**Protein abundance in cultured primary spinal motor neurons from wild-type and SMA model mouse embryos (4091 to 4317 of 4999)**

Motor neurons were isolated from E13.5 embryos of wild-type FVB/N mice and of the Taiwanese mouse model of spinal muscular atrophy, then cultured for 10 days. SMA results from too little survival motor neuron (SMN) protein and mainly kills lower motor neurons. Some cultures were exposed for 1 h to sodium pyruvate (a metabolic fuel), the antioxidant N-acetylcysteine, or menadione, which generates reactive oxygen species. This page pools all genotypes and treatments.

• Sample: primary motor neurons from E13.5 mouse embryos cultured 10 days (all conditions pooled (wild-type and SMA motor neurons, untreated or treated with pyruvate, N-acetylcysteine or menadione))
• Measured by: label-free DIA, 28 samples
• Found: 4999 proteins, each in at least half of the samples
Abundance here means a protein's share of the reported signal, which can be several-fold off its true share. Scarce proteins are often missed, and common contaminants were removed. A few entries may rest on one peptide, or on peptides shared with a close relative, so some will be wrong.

symbol	share (ppm)	seen_in
Zmat2	21	23/28
Frrs1l	20	28/28
Atg16l1	20	28/28
Yap1	20	25/28
Zc3h11a	20	28/28
Ppp6r1	20	28/28
Ttc7b	20	28/28
Dhx32	20	27/28
Agfg2	20	28/28
Zbtb8os	20	20/28
Elmod2	20	28/28
Rnf11	20	28/28
Igdcc4	20	23/28
Tcp11l1	20	28/28
Znf330	20	28/28
Exoc6	20	28/28
Stard5	20	26/28
Syt12	20	20/28
Lrsam1	20	26/28
Mrpl30	20	28/28
Abcb9	20	26/28
Mboat7	20	28/28
Cyb5r4	20	22/28
Top3b	20	28/28
Man1b1	20	21/28
Septin10	20	21/28
Nid1	20	28/28
Cacnb3	20	20/28
Nlgn4l	20	28/28
Ankrd28	20	28/28
Eif2b2	20	28/28
Gpat4	20	22/28
Serpina3n	20	28/28
Nck2	20	28/28
Ankle2	20	27/28
Dr1	20	28/28
Ccdc92	20	25/28
Ctu2	20	23/28
Gigyf2	20	28/28
Elac2	20	28/28
Slc4a7	20	28/28
Ube2f	20	19/28
Cnr1	20	26/28
Hpf1	20	28/28
Gatad2b	20	28/28
Sart1	20	28/28
Ptdss1	20	28/28
Osbpl2	20	28/28
Hcn3	20	27/28
Irf2bp2	20	28/28
Fgf12	20	28/28
Pkd1l3	20	21/28
Icam5	20	28/28
Pcm1	20	28/28
Cmc1	20	28/28
Itpr1	20	25/28
Nacad	20	28/28
Chchd5	20	28/28
Ubl3	20	19/28
Peg3	20	28/28
Smcr8	20	27/28
Cachd1	20	27/28
Ankrd44	20	28/28
Cdc42se2	20	27/28
Ano10	20	28/28
Rab27b	20	28/28
Ipo11	20	28/28
Lsm1	20	18/28
P4htm	20	26/28
Dnajc16	20	28/28
Ilvbl	20	28/28
Stn1	20	28/28
Atg9a	20	22/28
Kctd3	19	23/28
Prp4k	19	28/28
Polb	19	26/28
Appl2	19	28/28
Wdr41	19	28/28
Dus3l	19	28/28
Srpk1	19	28/28
Stim1	19	28/28
Nabp2	19	27/28
Ccn1	19	28/28
Las1l	19	28/28
Ccdc90b	19	28/28
Angel2	19	27/28
Ubash3b	19	28/28
Igf1r	19	28/28
Kiaa1549	19	28/28
Pes1	19	28/28
Vps37c	19	28/28
Vps37b	19	28/28
Maip1	19	28/28
Ado	19	28/28
Zdhhc2	19	26/28
Lrp8	19	28/28
Clcn5	19	21/28
Aqr	19	28/28
Shh	19	22/28
Bcat1	19	28/28
Abl2	19	28/28
Carmil1	19	28/28
Q9CYI0	19	28/28
Habp4	19	28/28
Mark2	19	28/28
Golga5	19	28/28
Nyap2	19	28/28
Psme4	19	28/28
Apbb1ip	19	19/28
Mavs	19	28/28
Sars2	19	28/28
Rundc3b	19	20/28
Msh2	19	28/28
Cog2	19	28/28
Plpp3	19	26/28
Cdc40	19	20/28
Gtf3c2	19	28/28
Ints3	19	28/28
Lrrn1	19	27/28
Memo1	19	28/28
Lrfn1	19	26/28
Scamp2	19	21/28
Map4k5	19	28/28
Mrpl33	19	28/28
Sh3gl3	19	28/28
Lrch1	19	27/28
Tmem201	19	19/28
Abcg2	19	27/28
Ralgapb	19	28/28
Gpalpp1	19	25/28
Rab11fip2	19	28/28
Ccdc136	19	21/28
Ccnt1	19	28/28
Rusf1	19	28/28
Bid	19	28/28
Pwp1	19	28/28
Xab2	19	25/28
Gprasp2	19	28/28
Ank1	19	24/28
Slc6a9	19	20/28
Cnot7	19	28/28
Stx18	19	27/28
Nkrf	19	28/28
Rragb	19	28/28
Hmga2	19	22/28
Osbpl3	19	22/28
Celsr3	18	28/28
Thoc7	18	28/28
Unc45a	18	28/28
Ptprg	18	28/28
Xxylt1	18	28/28
Fat4	18	28/28
Pkp4	18	28/28
Elmod1	18	26/28
Rras	18	28/28
Polr2g	18	28/28
Tmem130	18	28/28
Coq3	18	28/28
Nr4a3	18	24/28
Lrrc8a	18	26/28
Jup	18	28/28
Limk1	18	26/28
Smc2	18	21/28
Gstm2	18	24/28
Ptdss2	18	28/28
Zc3hc1	18	19/28
Arih2	18	28/28
Lama5	18	24/28
Aida	18	28/28
Shank2	18	28/28
Ptpn13	18	27/28
Trappc14	18	28/28
Pank4	18	28/28
Nudcd1	18	28/28
Morf4l1	18	28/28
Sema4b	18	28/28
Lima1	18	19/28
Celsr2	18	28/28
Uprt	18	28/28
Bltp1	18	28/28
Cdc42bpa	18	28/28
Agtpbp1	18	28/28
Cpt1c	18	28/28
Scfd2	18	28/28
Rmnd1	18	25/28
Arhgef2	18	28/28
Ergic2	18	28/28
Cdk1	18	17/28
Fgfrl1	18	23/28
Triap1	18	28/28
Ckap2	18	28/28
Elp4	18	28/28
Tomm5	18	22/28
Fam107b	18	24/28
Mbd3	18	28/28
Casp7	18	28/28
Mios	18	28/28
Nell2	18	28/28
Fbxo45	18	26/28
Akap9	18	28/28
Elp6	18	25/28
Zw10	18	27/28
Cbs	18	28/28
Chmp7	18	28/28
Ppip5k2	18	28/28
Scoc	18	28/28
Chm	18	28/28
Gprc5b	18	26/28
Rpia	18	28/28
Znf385a	18	27/28
Dis3	18	28/28
Xrn1	18	28/28
Ccdc22	18	28/28
Terf2	18	28/28
Nxph1	18	28/28
Sco2	17	19/28
Atg12	17	28/28
Pak1ip1	17	22/28
Vps13a	17	28/28
Ddrgk1	17	28/28
Vps8	17	28/28
Nf2	17	28/28
Rapgef4	17	28/28
Daam1	17	28/28
Gtdc1	17	25/28
Mttp	17	28/28
Ube2q1	17	24/28